## Equus caballus PSMD8 – 26S proteasome non-ATPase regulatory subunit 8

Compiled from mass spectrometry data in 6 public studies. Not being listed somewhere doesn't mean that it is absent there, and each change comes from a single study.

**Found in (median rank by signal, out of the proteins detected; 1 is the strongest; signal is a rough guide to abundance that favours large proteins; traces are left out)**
* superficial digital flexor tendon  #1400 of 4600 (1 study)
* articular cartilage  #1200 of 3000 (1 study)
* deep digital flexor tendon  #1400 of 3900 (1 study)
* right atrium  #1400 of 3900 (2 studies, 1300 to 1400)
* right ventricle  #1500 of 4600 (1 study)
* common digital extensor tendon  #1400 of 3800 (1 study)
* left atrium  #1400 of 3100 (3 studies, 1200 to 1600)
* myofibroblasts  #1400 of 3200 (1 study)
* left ventricle  #1600 of 3600 (2 studies, 1300 to 1900)